Mesangial cells compared with endothelial cells in healthy mouse glomeruli [1-303 of 1212]

Mesangial cells are smooth-muscle-like support cells at the centre of the glomerular tuft. Glomerular endothelial cells line the capillaries that mesangial cells hold together. Both were isolated from healthy mouse glomeruli and their proteomes were compared.

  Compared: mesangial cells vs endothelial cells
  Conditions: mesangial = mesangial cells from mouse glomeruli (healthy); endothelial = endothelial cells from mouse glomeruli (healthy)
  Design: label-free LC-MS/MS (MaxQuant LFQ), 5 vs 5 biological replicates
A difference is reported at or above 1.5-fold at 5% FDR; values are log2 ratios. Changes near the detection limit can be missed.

Of 3716 proteins compared, 627 were higher and 585 lower in “mesangial” than in “endothelial”.

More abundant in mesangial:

| Gene | Description | Log2 fold change | Same direction in |
| --- | --- | --- | --- |
| Ano1 | Anoctamin-1 | +9.3 | 5/5 |
| Gucy1b1 | Guanylate cyclase soluble subunit beta-1 | +8.6 | 5/5 |
| Naalad2 | N-acetylated-alpha-linked acidic dipeptidase 2 | +8.5 | 5/5 |
| Cp | Ceruloplasmin | +8.1 | 5/5 |
| Gucy1a1 | Guanylate cyclase soluble subunit alpha-1 | +8.0 | 5/5 |
| Cacna2d1 | Voltage-dependent calcium channel subunit alpha-2/delta-1 | +7.3 | 5/5 |
| Fhl2 | Four and a half LIM domains protein 2 | +7.2 | 5/5 |
| Itga8 | Integrin alpha-8 | +7.1 | 5/5 |
| Lrp1 | Prolow-density lipoprotein receptor-related protein 1 | +7.1 | 5/5 |
| Myo1b | Unconventional myosin-Ib | +7.0 | 5/5 |
| Abcb1a | ATP-dependent translocase ABCB1 | +6.7 | 5/5 |
| Itga4 | Integrin alpha-4 | +6.6 | 5/5 |
| Plcl1 | Inactive phospholipase C-like protein 1 | +5.9 | 5/5 |
| Daam2 | Disheveled-associated activator of morphogenesis 2 | +5.8 | 5/5 |
| Lgals1 | Galectin-1 | +5.7 | 5/5 |
| Pawr | PRKC apoptosis WT1 regulator protein | +5.5 | 5/5 |
| Dbn1 | Drebrin | +5.5 | 5/5 |
| Cpm | Carboxypeptidase M | +5.4 | 5/5 |
| Gja5 | Gap junction alpha-5 protein | +5.4 | 5/5 |
| Myl9 | Myosin regulatory light polypeptide 9 | +5.4 | 5/5 |
| Tpm2 | Tropomyosin 2, beta | +5.3 | 5/5 |
| P2rx1 | P2X purinoceptor 1 | +5.3 | 5/5 |
| Prkg1 | cGMP-dependent protein kinase 1 | +5.3 | 5/5 |
| Septin4 | Septin-4 | +5.2 | 5/5 |
| Serpinb1a | Leukocyte elastase inhibitor A | +5.1 | 5/5 |
| Slc12a2 | Solute carrier family 12 member 2 | +5.0 | 5/5 |
| Susd2 | Sushi domain-containing protein 2 | +5.0 | 5/5 |
| Des | Desmin | +5.0 | 5/5 |
| Gsta4 | Glutathione S-transferase A4 | +4.9 | 5/5 |
| Dock7 | Dedicator of cytokinesis protein 7 | +4.9 | 5/5 |
| Fhl3 | Four and a half LIM domains protein 3 | +4.7 | 5/5 |
| Mrc1 | Macrophage mannose receptor 1 | +4.6 | 5/5 |
| Myh10 | Myosin-10 | +4.6 | 5/5 |
| Sorbs2 | Sorbin and SH3 domain containing 2 | +4.5 | 5/5 |
| Nt5e | 5'-nucleotidase | +4.5 | 5/5 |
| Arhgdib | Rho GDP-dissociation inhibitor 2 | +4.4 | 5/5 |
| Pla2g4a | Cytosolic phospholipase A2 | +4.4 | 5/5 |
| Abat | 4-aminobutyrate aminotransferase, mitochondrial | +4.4 | 5/5 |
| Myo1d | Unconventional myosin-Id | +4.3 | 5/5 |
| Tes | Testin | +4.2 | 5/5 |
| Fblim1 | Filamin-binding LIM protein 1 | +4.1 | 5/5 |
| Itga1 | Integrin alpha-1 | +4.0 | 5/5 |
| Fbn1 | Fibrillin-1 | +3.8 | 5/5 |
| Mylk | Myosin light chain kinase, smooth muscle | +3.8 | 5/5 |
| Epb41l5 | Band 4.1-like protein 5 | +3.7 | 5/5 |
| Ddah1 | N(G),N(G)-dimethylarginine dimethylaminohydrolase 1 | +3.7 | 5/5 |
| Slc8a1 | Sodium/calcium exchanger 1 | +3.7 | 5/5 |
| Tgfb1i1 | Transforming growth factor beta-1-induced transcript 1 protein | +3.7 | 5/5 |
| Lmo7 | LIM domain only 7 | +3.7 | 5/5 |
| Flna | Filamin-A | +3.6 | 5/5 |
| Farp1 | FERM, ARHGEF and pleckstrin domain-containing protein 1 | +3.6 | 5/5 |
| Tpm1 | Tropomyosin 1, alpha | +3.5 | 5/5 |
| Pcdh12 | Protocadherin-12 | +3.5 | 5/5 |
| Basp1 | Brain acid soluble protein 1 | +3.5 | 5/5 |
| Cd82 | CD82 antigen | +3.5 | 4/4 |
| Map3k20 | Mitogen-activated protein kinase kinase kinase 20 | +3.4 | 5/5 |
| Arhgef6 | Rho guanine nucleotide exchange factor 6 | +3.4 | 5/5 |
| Prkca | Protein kinase C alpha type | +3.4 | 5/5 |
| Tns3 | Tensin-3 | +3.4 | 5/5 |
| Col6a3 | Collagen, type VI, alpha 3 | +3.3 | 5/5 |
| Cald1 | Caldesmon 1 | +3.3 | 5/5 |
| Mtap | S-methyl-5'-thioadenosine phosphorylase | +3.3 | 5/5 |
| Vcl | Vinculin | +3.3 | 5/5 |
| Trip6 | Thyroid receptor-interacting protein 6 | +3.2 | 5/5 |
| H6pd | GDH/6PGL endoplasmic bifunctional protein | +3.2 | 5/5 |
| Cask | Peripheral plasma membrane protein CASK | +3.2 | 5/5 |
| Rab6b | Ras-related protein Rab-6B | +3.1 | 5/5 |
| Col6a1 | Collagen alpha-1(VI) chain | +3.1 | 5/5 |
| Lama2 | Laminin subunit alpha-2 | +3.0 | 5/5 |
| Nr2f2 | COUP transcription factor 2 | +3.0 | 5/5 |
| Actbl2 | Beta-actin-like protein 2 | +3.0 | 5/5 |
| Lims1 | LIM and senescent cell antigen-like-containing domain protein 1 | +2.9 | 5/5 |
| Acot7 | Cytosolic acyl coenzyme A thioester hydrolase | +2.9 | 5/5 |
| Slc25a35 | Solute carrier family 25 member 35 | +2.9 | 5/5 |
| Snx33 | Sorting nexin-33 | +2.9 | 5/5 |
| Zyx | Zyxin | +2.9 | 5/5 |
| Col6a2 | Collagen alpha-2(VI) chain | +2.9 | 5/5 |
| Add2 | Beta-adducin | +2.9 | 5/5 |

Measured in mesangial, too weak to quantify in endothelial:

| Symbol | Protein name | Replicates detected |
| --- | --- | --- |
| Gucy1a2 | Guanylate cyclase soluble subunit alpha-2 | 5/5 |
| Gprin3 | G protein-regulated inducer of neurite outgrowth 3 | 5/5 |
| Irag1 | Inositol 1,4,5-triphosphate receptor associated 1 | 5/5 |
| Eps8 | Epidermal growth factor receptor kinase substrate 8 | 5/5 |
| Khdrbs3 | KH domain-containing, RNA-binding, signal transduction-associated protein 3 | 5/5 |
| Exoc3l4 | Exocyst complex component 3-like protein 4 | 5/5 |
| Cadm4 | Cell adhesion molecule 4 | 5/5 |
| Tceal3/Tceal5 | Transcription elongation factor A protein-like 3 | 5/5 |
| Ptpn13 | Tyrosine-protein phosphatase non-receptor type 13 | 5/5 |
| Glipr2 | Golgi-associated plant pathogenesis-related protein 1 | 5/5 |
| Dock10 | Dedicator of cytokinesis protein 10 | 5/5 |
| Mpp2 | MAGUK p55 subfamily member 2 | 5/5 |
| Cd63 | CD63 antigen | 5/5 |
| Smtn | Smoothelin | 5/5 |
| Rbp1 | Retinol-binding protein 1 | 5/5 |
| Alcam | CD166 antigen | 5/5 |
| Rasl11a | Ras-like protein family member 11A | 5/5 |
| Cspg4 | Chondroitin sulfate proteoglycan 4 | 5/5 |
| Ggt5 | Glutathione hydrolase 5 proenzyme | 4/5 |
| Arvcf | Splicing regulator ARVCF | 5/5 |
| Septin6 | Septin-6 | 4/5 |
| Myo10 | Unconventional myosin-X | 5/5 |
| Mapkbp1 | Mitogen-activated protein kinase-binding protein 1 | 4/5 |
| Gprc5c | G-protein coupled receptor family C group 5 member C | 5/5 |
| Dlg3 | Disks large homolog 3 | 5/5 |
| Pde5a | cGMP-specific 3',5'-cyclic phosphodiesterase | 5/5 |
| Slc7a8 | Large neutral amino acids transporter small subunit 2 | 5/5 |
| Rhod | Rho-related GTP-binding protein RhoD | 5/5 |
| Adamts5 | A disintegrin and metalloproteinase with thrombospondin motifs 5 | 5/5 |
| Cox4i2 | Cytochrome c oxidase subunit 4 isoform 2, mitochondrial | 5/5 |
| Mrc2 | C-type mannose receptor 2 | 5/5 |
| Ccn2 | CCN family member 2 | 5/5 |
| Ndufa4l2 | NADH dehydrogenase [ubiquinone] 1 alpha subcomplex subunit 4-like 2 | 4/5 |
| Slc4a7 | Sodium bicarbonate cotransporter 3 | 4/5 |
| Nexn | Nexilin | 4/5 |
| Hmgcs2 | Hydroxymethylglutaryl-CoA synthase, mitochondrial | 5/5 |
| Sh3kbp1 | SH3 domain-containing kinase-binding protein 1 | 5/5 |
| Pard3 | Partitioning defective 3 homolog | 5/5 |
| Dennd2b | DENN domain-containing protein 2B | 5/5 |
| Serpine2 | Glia-derived nexin | 5/5 |
| Palld | Palladin | 5/5 |
| Src | Proto-oncogene tyrosine-protein kinase Src | 5/5 |
| Rrad | GTP-binding protein RAD | 4/5 |
| Nr2f1 | COUP transcription factor 1 | 5/5 |
| Psd3 | PH and SEC7 domain-containing protein 3 | 5/5 |
| P3h2 | Prolyl 3-hydroxylase 2 | 4/5 |
| Pnkd | Probable thioesterase PNKD | 4/5 |
| Lrch4 | Leucine-rich repeat and calponin homology domain-containing protein 4 | 4/5 |
| Hp | Haptoglobin | 4/5 |
| Stk39 | STE20/SPS1-related proline-alanine-rich protein kinase | 4/5 |
| Iglon5 | IgLON family member 5 | 5/5 |
| Tmem38b | Trimeric intracellular cation channel type B | 4/5 |
| Mecom | Histone-lysine N-methyltransferase MECOM | 5/5 |
| Mecr | Enoyl-[acyl-carrier-protein] reductase, mitochondrial | 4/5 |
| Arhgef10l | Rho guanine nucleotide exchange factor 10-like protein | 5/5 |
| Rftn2 | Raftlin-2 | 5/5 |
| Gata3 | Trans-acting T-cell-specific transcription factor GATA-3 | 5/5 |
| Rasa2 | Ras GTPase-activating protein 2 | 4/5 |
| Axl | Tyrosine-protein kinase receptor UFO | 4/5 |
| Frmd6 | FERM domain-containing protein 6 | 4/5 |
| Plxnb1 | Plexin-B1 | 5/5 |
| Serpini1 | Neuroserpin | 5/5 |
| Plekhh3 | Pleckstrin homology domain-containing family H member 3 | 5/5 |
| Gramd4 | GRAM domain-containing protein 4 | 4/5 |
| Sfrp2 | Secreted frizzled-related protein 2 | 4/5 |
| Bgn | Biglycan | 4/5 |
| Fn1 | Fibronectin | 4/5 |
| Dapk2 | Death-associated protein kinase 2 | 4/5 |
| Ndrg2 | Protein NDRG2 | 5/5 |
| Mios | GATOR2 complex protein MIOS | 4/5 |
| Fgd6 | FYVE, RhoGEF and PH domain-containing protein 6 | 4/5 |
| Ache | Acetylcholinesterase | 5/5 |
| Tppp3 | Tubulin polymerization-promoting protein family member 3 | 4/5 |
| Vav2 | Guanine nucleotide exchange factor VAV2 | 4/5 |
| Zmat4 | Zinc finger matrin-type protein 4 | 4/5 |
| Itm2c | Integral membrane protein 2C | 4/5 |
| Steap3 | STEAP family member 3 | 4/5 |

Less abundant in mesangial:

| Gene name | Description | Log2 fold change | Same direction in |
| --- | --- | --- | --- |
| Dysf | Dysferlin | -10.3 | 5/5 |
| Kank3 | KN motif and ankyrin repeat domain-containing protein 3 | -10.0 | 3/3 |
| Shank3 | SH3 and multiple ankyrin repeat domains protein 3 | -9.0 | 4/4 |
| Alpl | Alkaline phosphatase, tissue-nonspecific isozyme | -7.9 | 3/3 |
| Itga6 | Integrin alpha-6 | -7.5 | 5/5 |
| Limch1 | LIM and calponin homology domains-containing protein 1 | -7.3 | 5/5 |
| Gimap4 | GTPase IMAP family member 4 | -7.2 | 5/5 |
| Fabp4 | Fatty acid-binding protein, adipocyte | -7.0 | 4/4 |
| Cd38 | ADP-ribosyl cyclase/cyclic ADP-ribose hydrolase 1 | -6.5 | 2/2 |
| Plpp3 | Phospholipid phosphatase 3 | -6.3 | 4/4 |
| Pecam1 | Platelet endothelial cell adhesion molecule | -6.3 | 4/4 |
| Kctd12b | Potassium channel tetramerisation domain containing 12b | -6.2 | 4/4 |
| Eogt | EGF domain-specific O-linked N-acetylglucosamine transferase | -5.7 | 4/4 |
| Mgll | Monoglyceride lipase | -5.5 | 2/2 |
| Dock9 | Dedicator of cytokinesis 9 | -5.5 | 5/5 |
| Prxl2a | Peroxiredoxin-like 2A | -5.5 | 4/4 |
| Rasip1 | Ras-interacting protein 1 | -5.5 | 2/2 |
| Tek | Angiopoietin-1 receptor | -5.4 | 4/4 |
| Cemip2 | Cell surface hyaluronidase | -5.4 | 5/5 |
| Kctd12 | BTB/POZ domain-containing protein KCTD12 | -5.4 | 5/5 |
| Itpr3 | Inositol 1,4,5-trisphosphate-gated calcium channel ITPR3 | -5.3 | 5/5 |
| Calcrl | Calcitonin gene-related peptide type 1 receptor | -5.0 | 5/5 |
| Cd36 | Platelet glycoprotein 4 | -5.0 | 4/4 |
| Cavin2 | Caveolae-associated protein 2 | -4.9 | 5/5 |
| Xdh | Xanthine dehydrogenase/oxidase | -4.9 | 4/4 |
| Homer3 | Homer protein homolog 3 | -4.7 | 5/5 |
| Fmo1 | Flavin-containing monooxygenase 1 | -4.7 | 3/3 |
| Hspb1 | Heat shock protein beta-1 | -4.6 | 3/3 |
| Exoc3l2 | Exocyst complex component 3-like 2 | -4.6 | 5/5 |
| Skt | Sickle tail protein | -4.6 | 2/2 |
| Cd200 | OX-2 membrane glycoprotein | -4.5 | 5/5 |
| Cav1 | Caveolin-1 | -4.4 | 5/5 |
| Nup210 | Nuclear pore membrane glycoprotein 210 | -4.3 | 4/4 |
| Plpp1 | Phospholipid phosphatase 1 | -4.2 | 5/5 |
| Plcb1 | 1-phosphatidylinositol 4,5-bisphosphate phosphodiesterase beta-1 | -4.1 | 3/3 |
| Hspa12b | Heat shock 70 kDa protein 12B | -4.0 | 5/5 |
| Cyp4b1 | Cytochrome P450 4B1 | -4.0 | 5/5 |
| Arap3 | Arf-GAP with Rho-GAP domain, ANK repeat and PH domain-containing protein 3 | -4.0 | 5/5 |
| Mospd2 | Motile sperm domain-containing protein 2 | -4.0 | 4/4 |
| Ces2g | Carboxylic ester hydrolase | -3.9 | 3/3 |
| Podxl | Podocalyxin | -3.8 | 5/5 |
| Clic5 | Chloride intracellular channel protein 5 | -3.7 | 5/5 |
| Tspan8 | Tetraspanin-8 | -3.6 | 3/3 |
| Ppm1f | Protein phosphatase 1F | -3.6 | 4/4 |
| Mapk12 | Mitogen-activated protein kinase 12 | -3.6 | 5/5 |
| Scin | Scinderin | -3.5 | 2/2 |
| Ehd3 | EH domain-containing protein 3 | -3.4 | 5/5 |
| Arhgef15 | Rho guanine nucleotide exchange factor 15 | -3.4 | 5/5 |
| S100a13 | Protein S100-A13 | -3.4 | 4/4 |
| Slc43a3 | Equilibrative nucleobase transporter 1 | -3.4 | 5/5 |
| Icam1 | Intercellular adhesion molecule 1 | -3.3 | 5/5 |
| Atp8a1 | Phospholipid-transporting ATPase | -3.2 | 2/2 |
| Cnp | 2',3'-cyclic-nucleotide 3'-phosphodiesterase | -3.2 | 3/3 |
| Dlc1 | Rho GTPase-activating protein 7 | -3.2 | 5/5 |
| Jup | Junction plakoglobin | -3.1 | 5/5 |
| Arhgap31 | Rho GTPase-activating protein 31 | -3.1 | 5/5 |
| Cavin1 | Caveolae-associated protein 1 | -3.0 | 5/5 |
| Mcc | Mutated in colorectal cancers | -3.0 | 2/2 |
| Wdfy1 | WD repeat and FYVE domain-containing protein 1 | -3.0 | 5/5 |
| Cyp2d22 | Cytochrome P450 | -3.0 | 4/4 |
| Arhgap26 | Rho GTPase-activating protein 26 | -2.9 | 5/5 |
| Anxa3 | Annexin A3 | -2.9 | 5/5 |
| Gbp9 | Guanylate-binding protein 9 | -2.9 | 5/5 |
| Icam2 | Intercellular adhesion molecule 2 | -2.9 | 5/5 |
| Nherf2 | Na(+)/H(+) exchange regulatory cofactor NHE-RF2 | -2.9 | 5/5 |
| Lpcat1 | Lysophosphatidylcholine acyltransferase 1 | -2.8 | 5/5 |
| Numb | Protein numb homolog | -2.8 | 5/5 |
| Itpr2 | Inositol 1,4,5-trisphosphate-gated calcium channel ITPR2 | -2.7 | 3/3 |
| C2cd2 | C2 domain-containing protein 2 | -2.7 | 4/4 |
| Dgkh | Diacylglycerol kinase eta | -2.7 | 5/5 |
| Myct1 | Myc target protein 1 | -2.7 | 3/3 |
| Capn5 | Calpain-5 | -2.7 | 5/5 |
| Rdx | Radixin | -2.7 | 5/5 |
| Cav2 | Caveolin-2 | -2.6 | 2/2 |
| Ripor1 | Rho family-interacting cell polarization regulator 1 | -2.6 | 4/4 |
| Eml1 | Echinoderm microtubule-associated protein-like 1 | -2.5 | 5/5 |
| Swap70 | Switch-associated protein 70 | -2.5 | 5/5 |

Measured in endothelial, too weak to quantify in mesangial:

| Gene | Protein | Replicates detected |
| --- | --- | --- |
| Parvb | Beta-parvin | 5/5 |
| Gimap8 | GTPase IMAP family member 8 | 5/5 |
| Mcf2l | Guanine nucleotide exchange factor DBS | 5/5 |
| Upp1 | Uridine phosphorylase 1 | 5/5 |
| Palmd | Palmdelphin | 5/5 |
| Gcc2 | GRIP and coiled-coil domain-containing protein 2 | 5/5 |
| Ada | Adenosine deaminase | 5/5 |
| Gimap1 | GTPase IMAP family member 1 | 5/5 |
| Tspan7 | Tetraspanin-7 | 4/5 |
| Gimap5/Gimap3 | GTPase IMAP family member 5 | 5/5 |
| Fabp5 | Fatty acid-binding protein 5 | 5/5 |
| Jcad | Junctional cadherin 5-associated protein | 5/5 |
| Pi16 |  | 5/5 |
| Kiaa1671 | Uncharacterized protein KIAA1671 | 5/5 |
| Hmga2 | High mobility group protein HMGI-C | 5/5 |
| Impdh1 | Inosine-5'-monophosphate dehydrogenase 1 | 5/5 |
| S100a16 | Protein S100-A16 | 5/5 |
| Cdh5 | Cadherin-5 | 5/5 |
| Pitpnm2 | Membrane-associated phosphatidylinositol transfer protein 2 | 5/5 |
| Sh3tc1 | SH3 domain and tetratricopeptide repeats 1 | 5/5 |
| Erg | Transcriptional regulator ERG | 5/5 |
| Tamalin | General receptor for phosphoinositides 1-associated scaffold protein | 5/5 |
| Fam117b | Protein FAM117B | 5/5 |
| Nova2 | RNA-binding protein Nova-2 | 5/5 |
| Arhgap27 | Rho GTPase-activating protein 27 | 5/5 |
| Atp13a3 | Polyamine-transporting ATPase 13A3 | 5/5 |
| Phospho1 | Phosphoethanolamine/phosphocholine phosphatase | 5/5 |
| Sigirr | Single Ig IL-1-related receptor | 5/5 |
| Fas | Tumor necrosis factor receptor superfamily member 6 | 5/5 |
| Afap1l1 | Actin filament-associated protein 1-like 1 | 5/5 |
| Plat | Tissue-type plasminogen activator | 5/5 |
| Abcc4 | ATP-binding cassette sub-family C member 4 | 5/5 |
| Stom | Stomatin | 5/5 |
| Arhgap29 | Rho GTPase-activating protein 29 | 5/5 |
| Ushbp1 | Harmonin-binding protein USHBP1 | 5/5 |
| Inpp4b | Type II inositol 3,4-bisphosphate 4-phosphatase | 4/5 |
| Shroom4 | Protein Shroom4 | 5/5 |
| Arhgap45 | Rho GTPase-activating protein 45 | 5/5 |
| Tmem26 | Transmembrane protein 26 | 5/5 |
| Akap13 | A-kinase anchor protein 13 | 5/5 |
| Scarf1 | Scavenger receptor class F member 1 | 5/5 |
| She | SH2 domain-containing adapter protein E | 5/5 |
| Prkch | Protein kinase C eta type | 5/5 |
| Sox17 | Transcription factor SOX-17 | 5/5 |
| Cavin3 | Caveolae-associated protein 3 | 5/5 |
| Vangl1 | Vang-like protein 1 | 5/5 |
| Efr3b | Protein EFR3 homolog B | 5/5 |
| Tnfaip2 | Tumor necrosis factor alpha-induced protein 2 | 5/5 |
| Abhd10 | Palmitoyl-protein thioesterase ABHD10, mitochondrial | 4/5 |
| Micall1 | MICAL-like protein 1 | 5/5 |
| Snx7 | Sorting nexin-7 | 5/5 |
| Meis2/Meis1 | Homeobox protein Meis2 | 5/5 |
| Myzap | Myocardial zonula adherens protein | 5/5 |
| Frmd4a | FERM domain-containing protein 4A | 5/5 |
| Rps6ka1 | Ribosomal protein S6 kinase alpha-1 | 5/5 |
| Cd300lg | CMRF35-like molecule 9 | 5/5 |
| Slc30a1 | Proton-coupled zinc antiporter SLC30A1 | 5/5 |
| Fkbp11 | Peptidyl-prolyl cis-trans isomerase FKBP11 | 5/5 |
| Fyn | Tyrosine-protein kinase Fyn | 5/5 |
| Piezo1 | Piezo-type mechanosensitive ion channel component 1 | 5/5 |
| Efnb2 | Ephrin-B2 | 5/5 |
| Colgalt2 | Procollagen galactosyltransferase 2 | 5/5 |
| Nod1 | Nucleotide-binding oligomerization domain-containing protein 1 | 4/5 |
| Ednrb | Endothelin receptor type B | 5/5 |
| Itgb3 | Integrin beta-3 | 5/5 |
| Mcm7 | DNA replication licensing factor MCM7 | 5/5 |
| Eps8l2 | Epidermal growth factor receptor kinase substrate 8-like protein 2 | 5/5 |
| Mcm6 | DNA replication licensing factor MCM6 | 5/5 |
| Vamp5 | Vesicle-associated membrane protein 5 | 4/5 |
| Chrm3 | Muscarinic acetylcholine receptor M3 | 5/5 |
| Slc6a6 | Sodium- and chloride-dependent taurine transporter | 4/5 |

Proteins higher in mesangial cells include the mesangial marker integrin alpha-8 and contractile proteins such as desmin, Myl9 and Tpm2. Soluble guanylate cyclase subunits and cGMP-dependent kinase 1 are also higher, pointing to nitric-oxide-responsive signalling. On the endothelial side, Pecam1, Tek, Calcrl and Fabp4 are higher, consistent with capillary endothelium.